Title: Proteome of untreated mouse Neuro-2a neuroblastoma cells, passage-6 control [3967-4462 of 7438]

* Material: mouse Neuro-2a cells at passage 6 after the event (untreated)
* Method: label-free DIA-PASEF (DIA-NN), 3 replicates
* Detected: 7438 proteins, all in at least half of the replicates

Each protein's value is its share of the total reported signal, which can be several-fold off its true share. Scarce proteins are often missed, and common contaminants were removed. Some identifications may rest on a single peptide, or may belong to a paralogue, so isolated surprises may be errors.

Gene,Protein,Amount (ppm),Found in
Adgrl2,Adhesion G protein-coupled receptor L2,34,3/3
Ube2j2,Ubiquitin-conjugating enzyme E2 J2,34,3/3
Numbl,Numb-like protein,34,3/3
Gprasp1,G-protein coupled receptor-associated sorting protein 1,34,3/3
Impa2,Inositol monophosphatase 2,34,3/3
Scg5,Neuroendocrine protein 7B2,34,3/3
Pml,Protein PML,34,3/3
Hspg2,Basement membrane-specific heparan sulfate proteoglycan core protein,33,3/3
Rpp38,Ribonuclease P protein subunit p38,33,3/3
Gbf1,Golgi-specific brefeldin A-resistance guanine nucleotide exchange factor 1,33,3/3
Rab4b,Ras-related protein Rab-4B,33,3/3
Vti1a,Vesicle transport through interaction with t-SNAREs homolog 1A,33,3/3
Mkrn1,E3 ubiquitin-protein ligase makorin-1,33,3/3
Arhgef1,Rho guanine nucleotide exchange factor 1,33,3/3
Clu,Clusterin,33,3/3
Slc4a10/Slc4a8,Sodium-driven chloride bicarbonate exchanger,33,3/3
Myc,Myc proto-oncogene protein,33,3/3
Pkp4,Plakophilin-4,33,3/3
Angel2,Protein angel homolog 2,33,3/3
Bet1l,BET1-like protein,33,3/3
Pex1,Peroxisomal ATPase PEX1,33,3/3
Agpat5,1-acyl-sn-glycerol-3-phosphate acyltransferase epsilon,33,3/3
Mepce,7SK snRNA methylphosphate capping enzyme,33,3/3
Eif2b3,"Eukaryotic translation initiation factor 2B, subunit 3",33,3/3
Wac,WW domain-containing adapter protein with coiled-coil,33,3/3
Tarbp2,RISC-loading complex subunit TARBP2,33,3/3
Wapl,Wings apart-like protein homolog,33,3/3
Cks1b,Cyclin-dependent kinases regulatory subunit 1,33,3/3
Noct,Nocturnin,33,3/3
Arln,Sarcoplasmic/endoplasmic reticulum calcium ATPase regulator ARLN,33,3/3
Galnt12,Polypeptide N-acetylgalactosaminyltransferase 12,33,3/3
Msrb3,"Methionine-R-sulfoxide reductase B3, mitochondrial",33,3/3
Q9D937,Uncharacterized protein C11orf98 homolog,33,3/3
Brca1,Breast cancer type 1 susceptibility protein homolog,33,3/3
Ddx28,Probable ATP-dependent RNA helicase DDX28,33,3/3
Ppp3cb,Serine/threonine-protein phosphatase 2B catalytic subunit beta isoform,33,3/3
Spg21,Maspardin,33,3/3
Q8VE95,UPF0598 protein C8orf82 homolog,33,3/3
Alg11,"GDP-Man:Man(3)GlcNAc(2)-PP-Dol alpha-1,2-mannosyltransferase",33,3/3
Kdm4c,Lysine-specific demethylase 4C,33,3/3
Srcap,Snf2-related CREBBP activator protein,33,3/3
Cyth3,Cytohesin-3,33,3/3
Mtcl1,Microtubule cross-linking factor 1,33,3/3
B3gat3,Galactosylgalactosylxylosylprotein 3-beta-glucuronosyltransferase 3,33,3/3
Gnpda1,Glucosamine-6-phosphate deaminase 1,33,3/3
Ppp1r12c,Protein phosphatase 1 regulatory subunit 12C,33,3/3
Ung,Uracil-DNA glycosylase,33,3/3
Manba,Beta-mannosidase,33,3/3
Yif1a,Protein YIF1A,33,3/3
Sh3pxd2a,SH3 and PX domain-containing protein 2A,33,3/3
Tmub1,Transmembrane and ubiquitin-like domain-containing protein 1,33,3/3
Slc25a15,Mitochondrial ornithine transporter 1,33,3/3
Ifnar2,Interferon alpha/beta receptor 2,33,3/3
Tmem19,Transmembrane protein 19,33,3/3
Baz2b,Bromodomain adjacent to zinc finger domain protein 2B,33,3/3
Gramd1a,Protein Aster-A,33,3/3
Gamt,Guanidinoacetate N-methyltransferase,33,3/3
Sall3/Sall1/Sall2,Sal-like protein 3,33,3/3
Igsf3,Immunoglobulin superfamily member 3,33,3/3
Strip2/Strip1,Striatin-interacting proteins 2,33,3/3
Nfrkb,Nuclear factor related to kappa-B-binding protein,33,3/3
P33monox,Putative monooxygenase p33MONOX,33,3/3
Prim1,DNA primase small subunit,33,3/3
Cwf19l2,CWF19-like protein 2,32,3/3
Atp13a3,Polyamine-transporting ATPase 13A3,32,3/3
Cenpe,Centromere-associated protein E,32,3/3
Erc1,ELKS/Rab6-interacting/CAST family member 1,32,3/3
Scaf1,"Splicing factor, arginine/serine-rich 19",32,3/3
Arih1,E3 ubiquitin-protein ligase ARIH1,32,3/3
B4galt3,"Beta-1,4-galactosyltransferase 3",32,3/3
Llgl1,Lethal(2) giant larvae protein homolog 1,32,3/3
Ccne2,G1/S-specific cyclin-E2,32,2/3
Birc5,Baculoviral IAP repeat-containing protein 5,32,3/3
Blm,RecQ-like DNA helicase BLM,32,3/3
Acbd6,Acyl-CoA-binding domain-containing protein 6,32,3/3
Uxs1,UDP-glucuronic acid decarboxylase 1,32,3/3
Utp23,rRNA-processing protein UTP23 homolog,32,3/3
Sec14l1,SEC14-like protein 1,32,3/3
Taf1a,TATA box-binding protein-associated factor RNA polymerase I subunit A,32,3/3
Homer1,Homer protein homolog 1,32,3/3
Chtf18,Chromosome transmission fidelity protein 18 homolog,32,3/3
Sdhd,"Succinate dehydrogenase [ubiquinone] cytochrome b small subunit, mitochondrial",32,3/3
Hap1,Huntingtin-associated protein 1,32,3/3
Atad2b,"ATPase family, AAA domain-containing 2B",32,3/3
Atf6,Cyclic AMP-dependent transcription factor ATF-6 alpha,32,3/3
Ldah,Lipid droplet-associated hydrolase,32,3/3
Dctn6,Dynactin subunit 6,32,3/3
Plekha5,"Pleckstrin homology domain-containing, family A member 5",32,3/3
Cask,Peripheral plasma membrane protein CASK,32,3/3
Ubtf,Nucleolar transcription factor 1,32,3/3
Vps13c,Intermembrane lipid transfer protein VPS13C,32,3/3
Cxxc5,CXXC-type zinc finger protein 5,32,3/3
Tars3,"Threonine--tRNA ligase 2, cytoplasmic",32,3/3
Cth,Cystathionine gamma-lyase,32,3/3
Cog2,Conserved oligomeric Golgi complex subunit 2,32,3/3
Isg20l2,Interferon-stimulated 20 kDa exonuclease-like 2,32,3/3
Ncapg,"Non-SMC condensin I complex, subunit G",32,3/3
Sipa1l2,Signal-induced proliferation-associated 1-like protein 2,32,3/3
Fastkd2,"FAST kinase domain-containing protein 2, mitochondrial",32,3/3
Piezo1,Piezo-type mechanosensitive ion channel component 1,32,3/3
Arrb2,Beta-arrestin-2,32,3/3
Faf1,FAS-associated factor 1,32,3/3
Suv39h2,Histone-lysine N-methyltransferase SUV39H2,32,3/3
Ap1s2,AP-1 complex subunit sigma-2,32,3/3
Ntmt1,N-terminal Xaa-Pro-Lys N-methyltransferase 1,32,3/3
Chm,Rab proteins geranylgeranyltransferase component A 1,32,3/3
Hectd3,E3 ubiquitin-protein ligase HECTD3,32,3/3
Nt5c,"5'(3')-deoxyribonucleotidase, cytosolic type",32,3/3
Araf/Raf1,Serine/threonine-protein kinase A-Raf,32,3/3
Tram1,Translocating chain-associated membrane protein 1,32,3/3
Rpl37,Large ribosomal subunit protein eL37,32,3/3
Bloc1s1,Biogenesis of lysosome-related organelles complex 1 subunit 1,32,3/3
Nova1,RNA-binding protein Nova-1,32,3/3
Cdk2ap1,Cyclin-dependent kinase 2-associated protein 1,32,3/3
Dvl2,Segment polarity protein dishevelled homolog DVL-2,32,3/3
Cnbp,CCHC-type zinc finger nucleic acid binding protein,32,3/3
Rundc3a,RUN domain-containing protein 3A,31,3/3
Cbx7,Chromobox protein homolog 7,31,3/3
FRRS1,Ferric-chelate reductase 1,31,3/3
Cdk4,Cyclin-dependent kinase 4,31,3/3
Nexn,Nexilin,31,3/3
Sgf29,SAGA-associated factor 29,31,3/3
Tapt1,Transmembrane anterior posterior transformation protein 1,31,3/3
Exosc3,Exosome complex component RRP40,31,3/3
Carnmt1,Carnosine N-methyltransferase,31,3/3
Enpp5,Ectonucleotide pyrophosphatase/phosphodiesterase family member 5,31,3/3
Lclat1,Lysocardiolipin acyltransferase 1,31,3/3
Prkcd,Protein kinase C delta type,31,3/3
Ndst1,Bifunctional heparan sulfate N-deacetylase/N-sulfotransferase 1,31,3/3
Fcf1,rRNA-processing protein FCF1 homolog,31,3/3
Pgp,Glycerol-3-phosphate phosphatase,31,3/3
Ccnh,Cyclin-H,31,3/3
Epc1,Enhancer of polycomb homolog 1,31,3/3
Dmrtc1c1,DMRT-like family C1c2,31,3/3
Fam133b,Protein FAM133B,31,3/3
Ppwd1,Peptidylprolyl isomerase domain and WD repeat-containing protein 1,31,3/3
Wdr45b,WD repeat domain phosphoinositide-interacting protein 3,31,3/3
N4bp2l2,NEDD4-binding protein 2-like 2,31,3/3
Ints2,Integrator complex subunit 2,31,3/3
Eipr1,EARP and GARP complex-interacting protein 1,31,3/3
Q9D7E4,UPF0449 protein C19orf25 homolog,31,3/3
Orc4,Origin recognition complex subunit 4,31,3/3
Gde1,Glycerophosphodiester phosphodiesterase 1,31,3/3
Cd81,CD81 antigen,31,3/3
Cinp,Cyclin-dependent kinase 2-interacting protein,31,3/3
Bcl10,B-cell lymphoma/leukemia 10,31,3/3
Fnta,Protein farnesyltransferase/geranylgeranyltransferase type-1 subunit alpha,31,3/3
Cenpk,Centromere protein K,31,3/3
Apip,Methylthioribulose-1-phosphate dehydratase,31,3/3
Smpd2,Sphingomyelin phosphodiesterase 2,31,3/3
Tent4b,Terminal nucleotidyltransferase 4B,31,3/3
Plscr3,Phospholipid scramblase 3,31,3/3
Ndufaf6,"NADH dehydrogenase (ubiquinone) complex I, assembly factor 6",31,3/3
Paxip1,PAX-interacting protein 1,31,3/3
Rragb/Rraga,Ras-related GTP-binding protein B,31,3/3
Rsrc1,Serine/Arginine-related protein 53,31,3/3
Gtf2i,General transcription factor II-I,31,3/3
Washc3,WASH complex subunit 3,31,3/3
Bmal1,Basic helix-loop-helix ARNT-like protein 1,31,3/3
Mrm2,"rRNA methyltransferase 2, mitochondrial",31,3/3
Stk32a,Serine/threonine-protein kinase 32A,31,3/3
Clasp2,CLIP-associating protein 2,31,3/3
Dgke,Diacylglycerol kinase epsilon,31,3/3
Pals1,Protein PALS1,31,3/3
Map7d1,MAP7 domain-containing protein 1,31,3/3
Stmn4,Stathmin-4,31,3/3
Adamts4,A disintegrin and metalloproteinase with thrombospondin motifs 4,31,3/3
Dhx35,RNA helicase,31,3/3
Nsmce4a,Non-structural maintenance of chromosomes element 4,31,3/3
Pbxip1,Pre-B-cell leukemia transcription factor-interacting protein 1,31,3/3
Limch1,LIM and calponin homology domains-containing protein 1,31,3/3
Nktr,NK-tumor recognition protein,31,3/3
Trappc13,Trafficking protein particle complex subunit 13,31,3/3
Cryz,Quinone oxidoreductase,31,3/3
Ilkap,Integrin-linked kinase-associated serine/threonine phosphatase 2C,31,3/3
Rhbdd1,Rhomboid-related protein 4,31,3/3
Clasp1,CLIP-associating protein 1,31,3/3
Igbp1,Immunoglobulin-binding protein 1,31,3/3
Asb3,Ankyrin repeat and SOCS box protein 3,31,3/3
Aspscr1,Tether containing UBX domain for GLUT4,31,3/3
Arhgef40,Rho guanine nucleotide exchange factor 40,31,3/3
Tubgcp2,Gamma-tubulin complex component 2,31,3/3
Utp14b,U3 small nucleolar RNA-associated protein 14 homolog B,31,3/3
Eno3,Beta-enolase,31,3/3
Ccdc22,Coiled-coil domain-containing protein 22,31,3/3
Plekhh3,Pleckstrin homology domain-containing family H member 3,31,3/3
Commd3,COMM domain-containing protein 3,31,3/3
Lonp2,"Lon protease homolog 2, peroxisomal",31,3/3
Dapk1,Death-associated protein kinase 1,30,3/3
Akap10,"A-kinase anchor protein 10, mitochondrial",30,3/3
Trappc12,Trafficking protein particle complex subunit 12,30,3/3
Scd2/Scd3/Scd1,Stearoyl-CoA desaturase 2,30,3/3
Micu3,"Calcium uptake protein 3, mitochondrial",30,3/3
Trappc4,Trafficking protein particle complex subunit 4,30,3/3
Stxbp2,Syntaxin-binding protein 2,30,3/3
Gins4,DNA replication complex GINS protein SLD5,30,3/3
Slc6a9,Sodium- and chloride-dependent glycine transporter 1,30,3/3
Dnttip1,Deoxynucleotidyltransferase terminal-interacting protein 1,30,3/3
Myrip,Rab effector MyRIP,30,3/3
Pgm2,Phosphopentomutase,30,3/3
Specc1l,Cytospin-A,30,3/3
Syvn1,E3 ubiquitin-protein ligase synoviolin,30,3/3
Vps33a,Vacuolar protein sorting-associated protein 33A,30,3/3
Cers4,Ceramide synthase 4,30,3/3
Kansl2,KAT8 regulatory NSL complex subunit 2,30,3/3
Pop4,Ribonuclease P protein subunit p29,30,3/3
Cabin1,Calcineurin-binding protein 1,30,3/3
Pola1,DNA polymerase alpha catalytic subunit,30,3/3
Ctps2,CTP synthase 2,30,3/3
Atad5,ATPase family AAA domain-containing protein 5,30,3/3
Lpcat4,Lysophospholipid acyltransferase LPCAT4,30,3/3
Akr1c13,Aldo-keto reductase family 1 member C13,30,3/3
Senp3,Sentrin-specific protease 3,30,3/3
Taf6,Transcription initiation factor TFIID subunit 6,30,3/3
Lin28b,Protein lin-28 homolog B,30,3/3
Ppp4r1,Serine/threonine-protein phosphatase 4 regulatory subunit 1,30,3/3
Milr1,Allergin-1,30,3/3
Gnpat,Dihydroxyacetone phosphate acyltransferase,30,3/3
Mcmbp,Mini-chromosome maintenance complex-binding protein,30,3/3
Inip,SOSS complex subunit C,30,3/3
Setd3,Actin-histidine N-methyltransferase,30,3/3
Washc4,WASH complex subunit 4,30,3/3
Haus6,"HAUS augmin-like complex, subunit 6",30,3/3
Habp4,Intracellular hyaluronan-binding protein 4,30,3/3
Znhit6,Box C/D snoRNA protein 1,30,3/3
Plat,Tissue-type plasminogen activator,30,3/3
Pip4p2,"Type 2 phosphatidylinositol 4,5-bisphosphate 4-phosphatase",30,3/3
Man1a2,"Mannosyl-oligosaccharide 1,2-alpha-mannosidase IB",30,3/3
Crtc2,CREB-regulated transcription coactivator 2,30,3/3
Epc2,Enhancer of polycomb homolog 2,30,3/3
Mea1,Male-enhanced antigen 1,30,3/3
Cdc23,Cell division cycle protein 23 homolog,30,3/3
Gldc,"Glycine dehydrogenase (decarboxylating), mitochondrial",30,3/3
Pigp,Phosphatidylinositol N-acetylglucosaminyltransferase subunit P,30,3/3
Bloc1s2,Biogenesis of lysosome-related organelles complex 1 subunit 2,30,3/3
Shc1,SHC-transforming protein 1,30,3/3
Rbm4,RNA-binding protein 4,30,3/3
Prpsap2,Phosphoribosyl pyrophosphate synthase-associated protein 2,30,3/3
Phrf1,PHD and RING finger domain-containing protein 1,30,3/3
Stx17,Syntaxin-17,30,3/3
Slc20a1,Sodium-dependent phosphate transporter 1,30,3/3
Commd7,COMM domain-containing protein 7,30,3/3
Nudt9,"ADP-ribose pyrophosphatase, mitochondrial",30,3/3
Melk,Maternal embryonic leucine zipper kinase,30,3/3
Cab39l/Cab39,Calcium-binding protein 39-like,30,3/3
Pofut2,GDP-fucose protein O-fucosyltransferase 2,30,3/3
Knl1,Outer kinetochore KNL1 complex subunit KNL1,30,3/3
Pet117,"Protein PET117 homolog, mitochondrial",30,3/3
Renbp,N-acylglucosamine 2-epimerase,30,3/3
Zfyve16,Zinc finger FYVE domain-containing protein 16,30,3/3
Lrrc8c,Volume-regulated anion channel subunit LRRC8C,30,3/3
Sdc1,Syndecan-1,30,3/3
Ccdc117,Coiled-coil domain-containing protein 117,30,3/3
Ptpn12,Tyrosine-protein phosphatase non-receptor type 12,30,3/3
Dennd10,DENN domain-containing protein 10,30,3/3
Maea,E3 ubiquitin-protein transferase MAEA,30,3/3
Antkmt,Adenine nucleotide translocase lysine N-methyltransferase,30,3/3
Shoc2,Leucine-rich repeat protein SHOC-2,30,3/3
Plaur,Urokinase plasminogen activator surface receptor,30,3/3
Exoc7,Exocyst complex component 7,30,3/3
Gbp5,Guanylate-binding protein 5,30,3/3
Dglucy,"D-glutamate cyclase, mitochondrial",30,3/3
Plcb3,"1-phosphatidylinositol 4,5-bisphosphate phosphodiesterase beta-3",30,3/3
Aven,Cell death regulator Aven,30,3/3
Appl1,DCC-interacting protein 13-alpha,29,3/3
Phf20,PHD finger protein 20,29,3/3
Kif18b,Kinesin-like protein KIF18B,29,3/3
Tst,Thiosulfate sulfurtransferase,29,3/3
Sgo2a,Shugoshin 2A,29,3/3
Sik3,Serine/threonine-protein kinase SIK3,29,3/3
Glmp,Glycosylated lysosomal membrane protein,29,3/3
Papss1,Bifunctional 3'-phosphoadenosine 5'-phosphosulfate synthase 1,29,3/3
Blvra,Biliverdin reductase A,29,3/3
Git1,ARF GTPase-activating protein GIT1,29,3/3
Gata2,Endothelial transcription factor GATA-2,29,3/3
Mttp,Microsomal triglyceride transfer protein large subunit,29,3/3
Tex13b,Testis expressed gene 13,29,3/3
Tbk1,Serine/threonine-protein kinase TBK1,29,3/3
Tfap4,Activator protein 4,29,3/3
Lactb2,Endoribonuclease LACTB2,29,3/3
Pgs1,"CDP-diacylglycerol--glycerol-3-phosphate 3-phosphatidyltransferase, mitochondrial",29,3/3
Mapk8ip3,C-Jun-amino-terminal kinase-interacting protein 3,29,3/3
Tcirg1,V-type proton ATPase subunit a,29,3/3
Zzef1,Zinc finger ZZ-type and EF-hand domain-containing protein 1,29,3/3
Tsen34,tRNA-splicing endonuclease subunit Sen34,29,3/3
Naga,Alpha-N-acetylgalactosaminidase,29,3/3
Rabep1,Rab GTPase-binding effector protein 1,29,3/3
Dnajc18,DnaJ homolog subfamily C member 18,29,3/3
Nelfa,Negative elongation factor A,29,3/3
Trim3,Tripartite motif-containing protein 3,29,3/3
Smarcad1,SWI/SNF-related matrix-associated actin-dependent regulator of chromatin subfamily A containing DEAD/H box 1,29,3/3
Hebp2,Heme-binding protein 2,29,3/3
Ppm1a/Ppm1b,Protein phosphatase 1A,29,3/3
Bcs1l,Mitochondrial chaperone BCS1,29,3/3
Gys1,"Glycogen [starch] synthase, muscle",29,3/3
Plcb4,"Phospholipase C, beta 4",29,3/3
Nxt1/Nxt2,NTF2-related export protein 1,29,3/3
Brat1,Integrator complex assembly factor BRAT1,29,3/3
Epb41l5,Band 4.1-like protein 5,29,3/3
Mars2,"Methionine--tRNA ligase, mitochondrial",29,3/3
Cbfa2t2,Protein CBFA2T2,29,3/3
Ccnd1,G1/S-specific cyclin-D1,29,3/3
Nav1,Neuron navigator 1,29,3/3
Fdft1,Squalene synthase,29,3/3
Ipo11,Importin-11,29,3/3
Rnpep,Aminopeptidase B,29,3/3
Ggcx,Vitamin K-dependent gamma-carboxylase,29,3/3
Mipep,Mitochondrial intermediate peptidase,29,3/3
Meak7,MTOR-associated protein MEAK7,29,3/3
Pias2,E3 SUMO-protein ligase PIAS2,29,3/3
Lancl2,LanC-like protein 2,29,3/3
Riox2,Ribosomal oxygenase 2,29,3/3
Slc18a2,Synaptic vesicular amine transporter,29,3/3
Atp2b2,Plasma membrane calcium-transporting ATPase 2,29,3/3
Aacs,Acetoacetyl-CoA synthetase,29,3/3
Gins3,DNA replication complex GINS protein PSF3,29,3/3
Naa15,"N-alpha-acetyltransferase 15, NatA auxiliary subunit",29,3/3
Maged2,MAGE family member D2,29,3/3
Nbr1,Next to BRCA1 gene 1 protein,29,3/3
Diaph3,Protein diaphanous homolog 3,29,3/3
Crebbp/Ep300,Histone lysine acetyltransferase CREBBP,29,3/3
Kdm3b,Lysine-specific demethylase 3B,29,3/3
Tada2a,Transcriptional adapter 2-alpha,29,3/3
Med19,Mediator of RNA polymerase II transcription subunit 19,29,3/3
St18,Suppression of tumorigenicity 18 protein,29,3/3
Acyp2,Acylphosphatase-2,29,3/3
Lmbrd1,Lysosomal cobalamin transport escort protein LMBD1,29,3/3
Txlng,Gamma-taxilin,29,3/3
Otud6b,Deubiquitinase OTUD6B,29,3/3
Zfp202,Zinc finger protein 202,29,3/3
Zdhhc20,Palmitoyltransferase ZDHHC20,29,3/3
Elp2,Elongator complex protein 2,28,3/3
Tpcn2,Two pore channel protein 2,28,3/3
Ttn,Titin,28,3/3
Eef1akmt1,EEF1A lysine methyltransferase 1,28,3/3
Rhox2g,Reproductive homeobox 2G,28,3/3
Ttc17,Tetratricopeptide repeat protein 17,28,3/3
Mfap3l/Mfap3,Microfibrillar-associated protein 3-like,28,3/3
Exoc2,Exocyst complex component 2,28,3/3
Plekho1,Pleckstrin homology domain-containing family O member 1,28,3/3
Hspa12a,Heat shock 70 kDa protein 12A,28,3/3
Mtrf1,"Peptide chain release factor 1, mitochondrial",28,3/3
Dffa,DNA fragmentation factor subunit alpha,28,3/3
Wdr70,WD repeat-containing protein 70,28,3/3
Gale,UDP-glucose 4-epimerase,28,3/3
Sap30bp,SAP30-binding protein,28,3/3
Gemin8,Gem-associated protein 8,28,3/3
Chmp7,Charged multivesicular body protein 7,28,3/3
Hdac6,Protein deacetylase HDAC6,28,3/3
Phf23,PHD finger protein 23,28,3/3
Khnyn,Protein KHNYN,28,3/3
Clk1/Clk4,Dual specificity protein kinase CLK1,28,3/3
Clip1,CAP-Gly domain-containing linker protein 1,28,3/3
Atg5,Autophagy protein 5,28,3/3
Ino80b,INO80 complex subunit B,28,3/3
Abcc5,ATP-binding cassette sub-family C member 5,28,3/3
Hsd17b8,(3R)-3-hydroxyacyl-CoA dehydrogenase,28,3/3
Cpne3,Copine-3,28,3/3
Rhob,Rho-related GTP-binding protein RhoB,28,3/3
Znrf2,E3 ubiquitin-protein ligase ZNRF2,28,3/3
Prorp,Mitochondrial ribonuclease P catalytic subunit,28,3/3
Ckap2l,Cytoskeleton-associated protein 2-like,28,3/3
Rufy2,RUN and FYVE domain-containing protein 2,28,3/3
Tbc1d10b,TBC1 domain family member 10B,28,3/3
Tcf12,Transcription factor 12,28,3/3
Ergic2,Endoplasmic reticulum-Golgi intermediate compartment protein 2,28,3/3
Bend3,BEN domain-containing protein 3,28,3/3
Dtd1,D-aminoacyl-tRNA deacylase 1,28,3/3
Cit,Citron Rho-interacting kinase,28,3/3
Fnbp1,Formin-binding protein 1,28,3/3
Anapc16,Anaphase-promoting complex subunit 16,28,3/3
Bnip3,BCL2/adenovirus E1B 19 kDa protein-interacting protein 3,28,3/3
Mier1,Mesoderm induction early response protein 1,28,3/3
Ube2r2,Ubiquitin-conjugating enzyme E2 R2,28,3/3
Gpd1l,Glycerol-3-phosphate dehydrogenase 1-like protein,28,3/3
B3galnt1,"UDP-GalNAc:beta-1,3-N-acetylgalactosaminyltransferase 1",28,3/3
Phf21b,PHD finger protein 21B,28,3/3
Nsrp1,Nuclear speckle splicing regulatory protein 1,28,3/3
Mmab,Corrinoid adenosyltransferase MMAB,28,3/3
Ptgr2,Prostaglandin reductase 2,28,3/3
Mis18bp1,Mis18-binding protein 1,28,3/3
Haus4,HAUS augmin-like complex subunit 4,28,3/3
Maz,Myc-associated zinc finger protein,28,3/3
Spns1,Protein spinster homolog 1,28,3/3
Atr,Serine/threonine-protein kinase ATR,28,3/3
Ppp2r1b,Serine/threonine-protein phosphatase 2A 65 kDa regulatory subunit A beta isoform,28,3/3
Uqcrh,"Cytochrome b-c1 complex subunit 6, mitochondrial",28,3/3
Pcgf1,Polycomb group RING finger protein 1,28,3/3
Gripap1,GRIP1-associated protein 1,28,3/3
Med17,Mediator of RNA polymerase II transcription subunit 17,28,3/3
Taf7,Transcription initiation factor TFIID subunit 7,28,3/3
Nsd3,Histone-lysine N-methyltransferase NSD3,28,3/3
Swap70,Switch-associated protein 70,28,3/3
Gpn1,GPN-loop GTPase 1,28,3/3
Gtse1,G2 and S phase-expressed protein 1,28,3/3
Agfg2,Arf-GAP domain and FG repeat-containing protein 2,28,3/3
2700062C07Rik,UPF0711 protein C18orf21 homolog,28,3/3
Cops7b,COP9 signalosome complex subunit 7b,28,3/3
Zwilch,Protein zwilch homolog,28,3/3
Msh6,DNA mismatch repair protein Msh6,28,3/3
Wdr37,WD repeat-containing protein 37,28,3/3
Prkar2b,cAMP-dependent protein kinase type II-beta regulatory subunit,28,3/3
Ube2o,(E3-independent) E2 ubiquitin-conjugating enzyme UBE2O,28,3/3
Bcar1,Breast cancer anti-estrogen resistance protein 1,28,3/3
Slc19a1,Reduced folate transporter,28,3/3
Q5XFZ0,UPF0711 protein C18orf21 homolog,28,3/3
Arhgap23,Rho GTPase-activating protein 23,28,3/3
Kif1b/Kif1a,Kinesin-like protein KIF1B,28,3/3
Ckb,Creatine kinase B-type,28,3/3
Kiaa1549,UPF0606 protein KIAA1549,28,3/3
Epb41l1,Band 4.1-like protein 1,28,3/3
Nub1,NEDD8 ultimate buster 1,28,3/3
Uap1l1,UDP-N-acetylhexosamine pyrophosphorylase-like protein 1,28,3/3
Dcun1d2/Dcun1d1,DCN1-like protein 2,27,3/3
Srbd1,S1 RNA-binding domain-containing protein 1,27,3/3
Eif2b5,Translation initiation factor eIF2B subunit epsilon,27,3/3
Tipin,TIMELESS-interacting protein,27,3/3
Bag1,BAG family molecular chaperone regulator 1,27,3/3
Arhgdib,Rho GDP-dissociation inhibitor 2,27,3/3
Slc9a8,Sodium/hydrogen exchanger 8,27,3/3
Birc6,Dual E2 ubiquitin-conjugating enzyme/E3 ubiquitin-protein ligase BIRC6,27,3/3
Gps2,G protein pathway suppressor 2,27,3/3
Aff4,AF4/FMR2 family member 4,27,3/3
Homer3,Homer protein homolog 3,27,3/3
Topaz1,Protein TOPAZ1,27,3/3
Map4k4,Mitogen-activated protein kinase kinase kinase kinase 4,27,3/3
Fam107b,Protein FAM107B,27,3/3
Gorab,RAB6-interacting golgin,27,3/3
Q3U6N9,UPF0488 protein C8orf33 homolog,27,3/3
Inppl1,"Phosphatidylinositol 3,4,5-trisphosphate 5-phosphatase 2",27,3/3
Fto,Alpha-ketoglutarate-dependent dioxygenase FTO,27,3/3
Chpf,Chondroitin sulfate synthase 2,27,3/3
Srebf1,Sterol regulatory element-binding protein 1,27,3/3
Elp4,Elongator complex protein 4,27,3/3
Psmg1,Proteasome assembly chaperone 1,27,3/3
Bbs7,BBSome complex member BBS7,27,3/3
Nelfe,Negative elongation factor E,27,3/3
Bag4,BAG family molecular chaperone regulator 4,27,3/3
Gstm5,Glutathione S-transferase Mu 5,27,3/3
N4bp2,NEDD4-binding protein 2,27,3/3
Rangrf,Ran guanine nucleotide release factor,27,3/3
Zeb1,Zinc finger E-box-binding homeobox 1,27,3/3
Bri3,Membrane protein BRI3,27,3/3
Ccdc93,Coiled-coil domain-containing protein 93,27,3/3
Htr3a,5-hydroxytryptamine receptor 3A,27,3/3
Gorasp1,Golgi reassembly-stacking protein 1,27,3/3
Dvl1,Segment polarity protein dishevelled homolog DVL-1,27,3/3
Thnsl1,Threonine synthase-like 1,27,3/3
Eif4ebp2,Eukaryotic translation initiation factor 4E-binding protein 2,27,3/3
Slc38a7,Sodium-coupled neutral amino acid transporter 7,27,3/3
Trip13,Pachytene checkpoint protein 2 homolog,27,3/3
B4galt5,"Beta-1,4-galactosyltransferase 5",27,3/3
Riox1,Ribosomal oxygenase 1,27,3/3
Pagr1a,PAXIP1-associated glutamate-rich protein 1A,27,3/3
Pik3c3,Phosphatidylinositol 3-kinase catalytic subunit type 3,27,3/3
Jun,Transcription factor Jun,27,3/3
Tbc1d4,TBC1 domain family member 4,27,3/3
Kif13b,Kinesin family member 13B,27,3/3
Ndrg3,Protein NDRG3,27,3/3
Thbs3,Thrombospondin-3,27,3/3
Ubtd2,Ubiquitin domain-containing protein 2,27,3/3
Cnot11,CCR4-NOT transcription complex subunit 11,27,3/3
Fam114a1,Protein Noxp20,27,3/3
Ibtk,Inhibitor of Bruton tyrosine kinase,27,3/3
Ctu2,Cytoplasmic tRNA 2-thiolation protein 2,27,3/3
Chfr,E3 ubiquitin-protein ligase CHFR,27,2/3
Paox,Peroxisomal N(1)-acetyl-spermine/spermidine oxidase,27,3/3
Sqle,Squalene monooxygenase,27,3/3
Rufy1,RUN and FYVE domain-containing protein 1,27,3/3
Camk2g,Calcium/calmodulin-dependent protein kinase type II subunit gamma,27,3/3
Isg15,Ubiquitin-like protein ISG15,27,3/3
Ttyh2,Protein tweety homolog 2,27,3/3
Usp8,Ubiquitin carboxyl-terminal hydrolase 8,27,3/3
Luzp1,Leucine zipper protein 1,27,3/3
Ncoa3,Nuclear receptor coactivator 3,27,3/3
Mrtfb,Myocardin-related transcription factor B,27,3/3
Tmem41b,Transmembrane protein 41B,27,3/3
Pi16,Peptidase inhibitor 16,27,3/3
Ppfibp1,Liprin-beta-1,27,3/3
Ascc2,Activating signal cointegrator 1 complex subunit 2,27,3/3
Alkbh1,Nucleic acid dioxygenase ALKBH1,27,3/3
Tfeb,Transcription factor EB,27,3/3
Arid3a,AT-rich interactive domain-containing protein 3A,27,3/3
Cdca2,Cell division cycle-associated protein 2,27,3/3
Adcy6,Adenylate cyclase type 6,27,3/3
Dnajb5,DnaJ homolog subfamily B member 5,27,3/3
Fermt2,Fermitin family homolog 2,27,3/3
Tbcel,Tubulin-specific chaperone cofactor E-like protein,27,3/3
Tsc22d3,TSC22 domain family protein 3,27,3/3
Unk,RING finger protein unkempt homolog,27,3/3
Smarca2,SWI/SNF-related matrix-associated actin-dependent regulator of chromatin subfamily A member 2,27,3/3
Cactin,Splicing factor Cactin,27,3/3
Itch,E3 ubiquitin-protein ligase Itchy,27,3/3
Clcn5,H(+)/Cl(-) exchange transporter 5,27,3/3
Lamc3,Laminin subunit gamma-3,27,2/3
Abcb1a,ATP-dependent translocase ABCB1,27,3/3